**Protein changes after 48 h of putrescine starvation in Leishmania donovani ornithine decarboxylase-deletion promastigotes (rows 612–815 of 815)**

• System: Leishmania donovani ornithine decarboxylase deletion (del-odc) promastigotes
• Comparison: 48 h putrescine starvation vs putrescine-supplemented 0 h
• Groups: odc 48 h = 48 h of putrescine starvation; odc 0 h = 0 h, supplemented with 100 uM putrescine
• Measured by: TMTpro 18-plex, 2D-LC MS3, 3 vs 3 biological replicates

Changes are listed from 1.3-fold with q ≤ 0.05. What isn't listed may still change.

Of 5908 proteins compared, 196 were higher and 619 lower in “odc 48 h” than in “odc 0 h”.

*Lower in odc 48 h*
gene_name	description	fold	replicates_agreeing
LDBPK_030480	Phosphate transporter	1.4-fold	3/3
LDBPK_311550	Uncharacterized protein	1.4-fold	3/3
LDBPK_353670	Iron-sulfur cluster assembly protein, putative	1.4-fold	3/3
LDBPK_362040	Nucleoside transporter 1, putative	1.4-fold	3/3
LDBPK_343920	GRIP domain-containing protein	1.4-fold	3/3
LDBPK_262210	Uncharacterized protein	1.4-fold	3/3
LDBPK_303050	KRR1 small subunit processome component	1.4-fold	3/3
LDBPK_350580	SNF-7-like protein, conserved	1.4-fold	3/3
LDBPK_355340	Uncharacterized protein	1.4-fold	3/3
LDBPK_131470	Leucine Rich repeats (2 copies), putative	1.4-fold	3/3
LDBPK_252330	Glycosome import protein	1.4-fold	3/3
LDBPK_170470	Putative N6-adenine methyltransferase family protein	1.4-fold	3/3
LDBPK_231770	Uncharacterized protein	1.4-fold	3/3
LDBPK_190750	Uncharacterized protein	1.4-fold	3/3
LDBPK_040340	MYND-type domain-containing protein	1.4-fold	3/3
LDBPK_161500	Uncharacterized protein	1.4-fold	3/3
LDBPK_291040	Transmembrane protein	1.4-fold	3/3
LDBPK_221230	Protein MAK16 homolog	1.4-fold	3/3
LDBPK_323560	Lipase_3 domain-containing protein	1.4-fold	3/3
LDBPK_220050	EF-hand domain-containing protein	1.4-fold	3/3
LDBPK_365710	Uncharacterized protein	1.4-fold	3/3
LDBPK_060730	C2 domain-containing protein	1.4-fold	3/3
LDBPK_030380	GPR1/FUN34/yaaH family, putative	1.4-fold	3/3
LDBPK_300410	PAP2 family protein, putative	1.4-fold	3/3
LDBPK_061270	Uncharacterized protein	1.4-fold	3/3
LDBPK_261510	RRM domain-containing protein	1.4-fold	3/3
LDBPK_353750	Gim5A protein, putative	1.4-fold	3/3
LDBPK_361050	40S ribosomal protein S10, putative	1.4-fold	3/3
LDBPK_212050	RNA-binding regulatory protein (Pumilio family), putative	1.4-fold	3/3
LDBPK_330560	Nfu_N domain-containing protein	1.4-fold	3/3
LDBPK_344100	Defective in cullin neddylation protein	1.4-fold	3/3
LDBPK_344000	Zinc knuckle family protein	1.4-fold	3/3
LDBPK_310580	Mevalonate kinase	1.4-fold	3/3
LDBPK_170310	Uncharacterized protein	1.4-fold	3/3
LDBPK_260560	Spliced leader RNA PSE-promoter transcription factor, putative	1.4-fold	3/3
LDBPK_220010	Uncharacterized protein	1.4-fold	3/3
LDBPK_291700	UBA domain-containing protein	1.4-fold	3/3
LDBPK_200210	Uncharacterized protein	1.4-fold	3/3
LDBPK_351460	Uncharacterized protein	1.4-fold	3/3
LDBPK_191180	CHCH domain-containing protein	1.4-fold	3/3
LDBPK_190710	Malate dehydrogenase	1.4-fold	3/3
LDBPK_310560	ATP-binding cassette protein subfamily D, member 2, putative	1.4-fold	3/3
LDBPK_111290	Uncharacterized protein	1.4-fold	3/3
LDBPK_170270	Kinesin motor domain-containing protein	1.4-fold	3/3
LDBPK_282430	Glycosomal membrane protein, putative	1.4-fold	3/3
LDBPK_251470	Uncharacterized protein	1.4-fold	3/3
LDBPK_110400	Tubulin-tyrsoine ligase-like protein	1.4-fold	3/3
LDBPK_321800	DNA polymerase alpha subunit B	1.4-fold	3/3
LDBPK_171080	Uncharacterized protein	1.4-fold	3/3
LDBPK_170970	Uncharacterized protein	1.4-fold	3/3
LDBPK_350950	Transmembrane protein	1.4-fold	3/3
LDBPK_321280	Uncharacterized protein	1.4-fold	3/3
LDBPK_271350	Uncharacterized protein	1.4-fold	3/3
LDBPK_150210	Uncharacterized protein	1.4-fold	3/3
LDBPK_344040	Uncharacterized protein	1.4-fold	3/3
LDBPK_200900	Transcription elongation factor 1 domain-containing protein	1.4-fold	3/3
LDBPK_241940	SPRY domain-containing protein	1.4-fold	3/3
LDBPK_091210	Uncharacterized protein	1.4-fold	3/3
LDBPK_353920	DDB1- and CUL4-associated factor 13	1.4-fold	3/3
LDBPK_140800	Elongation of fatty acids protein	1.4-fold	3/3
LDBPK_350290	Uncharacterized protein	1.4-fold	3/3
LDBPK_353740	Peroxisomal biogenesis factor 11 (PEX11) family protein	1.4-fold	3/3
LDBPK_323020	Uncharacterized protein	1.4-fold	3/3
LDBPK_231020	Uncharacterized protein	1.4-fold	3/3
LDBPK_190520	IQ calmodulin-binding motif family protein	1.4-fold	3/3
LDBPK_310730	ATP-dependent zinc metallopeptidase, putative	1.4-fold	3/3
LDBPK_322950	RNA-binding protein, putative	1.4-fold	3/3
LDBPK_250290	Uncharacterized protein	1.4-fold	3/3
LDBPK_200110	Phosphoglycerate kinase	1.4-fold	3/3
LDBPK_250280	Uncharacterized protein	1.4-fold	3/3
LDBPK_210920	Plectin	1.4-fold	3/3
LDBPK_170290	BTB domain-containing protein	1.4-fold	3/3
LDBPK_130970	Uncharacterized protein	1.4-fold	3/3
LDBPK_291680	Glutamamyl carboxypeptidase, putative	1.4-fold	3/3
LDBPK_290280	Uncharacterized protein	1.4-fold	3/3
LDBPK_270430	Ribokinase	1.4-fold	3/3
LDBPK_150690	Uncharacterized protein	1.4-fold	3/3
LDBPK_270600	Stress-response A/B barrel domain-containing protein	1.4-fold	3/3
LDBPK_211010	Uncharacterized protein	1.4-fold	3/3
LDBPK_070430	Acetylornithine deacetylase	1.4-fold	3/3
LDBPK_171430	Ubiquitin-like domain-containing protein	1.4-fold	3/3
LDBPK_341610	Uncharacterized protein	1.4-fold	3/3
LDBPK_352300	Autophagy-related protein 2	1.4-fold	3/3
LDBPK_365290	Uncharacterized protein	1.4-fold	3/3
LDBPK_181450	Uncharacterized protein	1.4-fold	3/3
LDBPK_071300	Proteasome regulatory non-ATP-ase subunit, putative	1.4-fold	3/3
LDBPK_360900	Uncharacterized protein	1.4-fold	3/3
LDBPK_111000	Pyruvate, phosphate dikinase	1.4-fold	3/3
LDBPK_231360	Uncharacterized protein	1.4-fold	3/3
LDBPK_170690	Uncharacterized protein	1.4-fold	3/3
LDBPK_270070	Uncharacterized protein	1.4-fold	3/3
LDBPK_365750	Adiponectin receptor protein 1, putative	1.4-fold	3/3
LDBPK_291780	ATP-binding cassette protein subfamily H, member 2, putative	1.4-fold	3/3
LDBPK_230280	Protein YIPF	1.4-fold	3/3
LDBPK_110070	Uncharacterized protein	1.4-fold	3/3
LDBPK_311740	CULLIN_2 domain-containing protein	1.4-fold	3/3
LDBPK_240660	PPPDE domain-containing protein	1.4-fold	3/3
LDBPK_312610	EGF-like domain-containing protein	1.4-fold	3/3
LDBPK_191470	PIH1 domain-containing protein	1.4-fold	3/3
LDBPK_281960	Probable methylthioribulose-1-phosphate dehydratase	1.4-fold	3/3
LDBPK_201130	Uncharacterized protein	1.4-fold	3/3
LDBPK_364040	Uncharacterized protein	1.4-fold	3/3
LDBPK_120550	Uncharacterized protein	1.4-fold	3/3
LDBPK_020280	Soluble NSF attachment protein, SNAP family protein	1.4-fold	3/3
LDBPK_270550	Uncharacterized protein	1.4-fold	3/3
LDBPK_311410	Uncharacterized protein	1.4-fold	3/3
LDBPK_311420	zf-LSD1 domain-containing protein	1.4-fold	3/3
LDBPK_300920	Surface protein amastin, putative	1.4-fold	3/3
LDBPK_365310	Uncharacterized protein	1.4-fold	3/3
LDBPK_354140	Uncharacterized protein	1.4-fold	3/3
LDBPK_261540	SNF2 family N-terminal domain/DEAD/DEAH box helicase/Ring finger domain/Zinc finger, C3HC4 type (RING finger)/Helicase conserved C-terminal domain containing protein, putative	1.3-fold	3/3
LDBPK_320640	Uncharacterized protein	1.3-fold	3/3
LDBPK_320150	Utp14 family protein	1.3-fold	3/3
LDBPK_160830	Fe-S_biosyn domain-containing protein	1.3-fold	3/3
LDBPK_300120	Alkyldihydroxyacetonephosphate synthase	1.3-fold	3/3
LDBPK_331880	LisH domain-containing protein	1.3-fold	3/3
LDBPK_190580	Tubulin-folding cofactor C	1.3-fold	3/3
LDBPK_240470	Ubiquitin-activating enzyme, putative	1.3-fold	3/3
LDBPK_320980	Uncharacterized protein	1.3-fold	3/3
LDBPK_351590	Uncharacterized protein	1.3-fold	3/3
LDBPK_301620	Actin-like protein	1.3-fold	3/3
LDBPK_150130	ATP-dependent RNA helicase, putative	1.3-fold	3/3
LDBPK_271390	Uncharacterized protein	1.3-fold	3/3
LDBPK_303130	RNA-binding protein 42 (RNA-binding motif protein 42)	1.3-fold	3/3
LDBPK_150090	Heat shock protein HslVU, ATPase subunit HslU, putative	1.3-fold	3/3
LDBPK_260510	Uncharacterized protein	1.3-fold	3/3
LDBPK_090380	Heat shock protein HslVU, ATPase subunit HslU, putative	1.3-fold	3/3
LDBPK_343530	Serine palmitoyltransferase-like protein	1.3-fold	3/3
LDBPK_290890	High mobility group protein homolog tdp-1, putative	1.3-fold	3/3
LDBPK_301580	Protein kinase, putative	1.3-fold	3/3
LDBPK_351360	Uncharacterized protein	1.3-fold	3/3
LDBPK_271970	Ribonucleoside-diphosphate reductase small chain, putative	1.3-fold	3/3
LDBPK_130500	Glucosamine 6-phosphate N-acetyltransferase	1.3-fold	3/3
LDBPK_230990	SET domain-containing protein	1.3-fold	3/3
LDBPK_100850	Uncharacterized protein	1.3-fold	3/3
LDBPK_221060	Translation initiation factor IF-2, putative	1.3-fold	3/3
LDBPK_282460	Glucose-1-phosphate adenylyltransferase/Bifunctional protein GlmU-like C-terminal hexapeptide domain-containing protein	1.3-fold	3/3
LDBPK_354710	Coiled-coil domain-containing protein 86	1.3-fold	3/3
LDBPK_260050	[RNA-polymerase]-subunit kinase	1.3-fold	3/3
LDBPK_120130	Protein kinase domain-containing protein	1.3-fold	3/3
LDBPK_271440	GNAT acetyltransferase family protein	1.3-fold	3/3
LDBPK_360530	DNAJ domain protein, putative	1.3-fold	3/3
LDBPK_150310	Replication Factor A 28 kDa subunit, putative	1.3-fold	3/3
LDBPK_071050	Protein kinase, putative	1.3-fold	3/3
LDBPK_280080	Uncharacterized protein	1.3-fold	3/3
LDBPK_241550	WD_domain_G-beta_repeat_putative/Pfam:PF00400	1.3-fold	3/3
LDBPK_110310	Uncharacterized protein	1.3-fold	3/3
LDBPK_350960	Uncharacterized protein	1.3-fold	3/3
LDBPK_061020	Guanine nucleotide-binding protein subunit beta-like protein	1.3-fold	3/3
LDBPK_343580	Phosphomannomutase-like protein	1.3-fold	3/3
LDBPK_071340	Amino acid transporter, putative	1.3-fold	3/3
LDBPK_030030	D-3-phosphoglycerate dehydrogenase-like protein	1.3-fold	3/3
LDBPK_323460	Glucosamine-6-phosphate isomerase	1.3-fold	3/3
LDBPK_331350	Thioredoxin domain-containing protein	1.3-fold	3/3
LDBPK_352510	Ribosomal RNA-processing protein 7 C-terminal domain-containing protein	1.3-fold	3/3
LDBPK_181020	Uncharacterized protein	1.3-fold	3/3
LDBPK_342740	Uncharacterized protein	1.3-fold	3/3
LDBPK_130650	C2 domain-containing protein	1.3-fold	3/3
LDBPK_080890	Uncharacterized protein	1.3-fold	3/3
LDBPK_170490	Uncharacterized protein	1.3-fold	3/3
LDBPK_301610	Transmembrane protein	1.3-fold	3/3
LDBPK_110170	3-PAP domain-containing protein	1.3-fold	3/3
LDBPK_140120	Hypothetical_protein_conserved	1.3-fold	3/3
LDBPK_292750	Uncharacterized protein	1.3-fold	3/3
LDBPK_250680	Epsin, putative	1.3-fold	3/3
LDBPK_311250	Uncharacterized protein	1.3-fold	3/3
LDBPK_151420	Papain-like cysteine peptidase (DUF1796), putative	1.3-fold	3/3
LDBPK_320710	OSM3-like kinesin, putative	1.3-fold	3/3
LDBPK_282280	Dynein light chain	1.3-fold	3/3
LDBPK_366680	Ribosome biogenesis protein NSA2 homolog	1.3-fold	3/3
LDBPK_013370	Uncharacterized protein	1.3-fold	3/3
LDBPK_261360	Prefoldin subunit 3	1.3-fold	3/3
LDBPK_051200	Protein phosphatase type 1 regulator-like protein	1.3-fold	3/3
LDBPK_341640	Kinesin, putative	1.3-fold	3/3
LDBPK_262010	Uncharacterized protein	1.3-fold	3/3
GMPR	GMP reductase	1.3-fold	3/3
LDBPK_150120	Mitochondrial carrier protein, putative	1.3-fold	3/3
LDBPK_282220	Mitochondrial DEAD box protein, putative	1.3-fold	3/3
LDBPK_331720	Uncharacterized protein	1.3-fold	3/3
LDBPK_311680	Sld5 domain-containing protein	1.3-fold	3/3
LDBPK_150540	Ecotin, putative	1.3-fold	3/3
LDBPK_160200	Uncharacterized protein	1.3-fold	3/3
LDBPK_230010	Uncharacterized protein	1.3-fold	3/3
LDBPK_260970	MRH domain-containing protein	1.3-fold	3/3
LDBPK_170220	Uncharacterized protein	1.3-fold	3/3
LDBPK_030260	FYVE-type domain-containing protein	1.3-fold	3/3
LDBPK_220330	N-acetyltransferase domain-containing protein	1.3-fold	3/3
LDBPK_120120	Uncharacterized protein	1.3-fold	3/3
LDBPK_364780	Myosin heavy chain kinase a-like protein	1.3-fold	3/3
LDBPK_262690	BRCT domain-containing protein	1.3-fold	3/3
LDBPK_330220	Uncharacterized protein	1.3-fold	3/3
LDBPK_050850	C2HC/C3H-type domain-containing protein	1.3-fold	3/3
LDBPK_100640	Uncharacterized protein	1.3-fold	3/3
LDBPK_221320	Uncharacterized protein	1.3-fold	3/3
LDBPK_170120	ATP pyrophosphate-lyase	1.3-fold	3/3
LDBPK_151510	Phosphomevalonate kinase	1.3-fold	3/3
LDBPK_262120	Uncharacterized protein	1.3-fold	3/3
LDBPK_280580	DNA repair protein RAD51 homolog	1.3-fold	3/3
LDBPK_030310	Uncharacterized protein	1.3-fold	3/3
LDBPK_330460	Uncharacterized protein	1.3-fold	3/3
LDBPK_366270	Uncharacterized protein	1.3-fold	3/3
LDBPK_322660	Uncharacterized protein	1.3-fold	3/3
LDBPK_332910	Ubiquitin-conjugating enzyme, putative	1.3-fold	3/3
LDBPK_341950	Dual specificity protein phosphatase, putative	1.3-fold	3/3